Title: LOC_Os03g19960 (RNA helicase) in Oryza sativa

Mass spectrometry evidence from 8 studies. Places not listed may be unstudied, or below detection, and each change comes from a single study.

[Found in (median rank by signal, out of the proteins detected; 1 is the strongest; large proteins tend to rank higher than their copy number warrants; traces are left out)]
leaf (Oryza sativa with Magnaporthe oryzae)	rank 590 of 2300 (1 study)
leaf	rank 1700 of 7500 (5 studies, 870 to 4800)
anther	rank 960 of 1600 (1 study)
shoot (Oryza sativa with Rhizoctonia solani)	rank 1900 of 4300 (1 study)
shoot	rank 2000 of 4300 (1 study)
seed	rank 2500 of 6000 (1 study)
seedling	rank 2300 of 4200 (1 study)

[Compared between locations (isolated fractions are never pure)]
seed vs leaf [Oryza sativa]: 1.8-fold lower (n=3)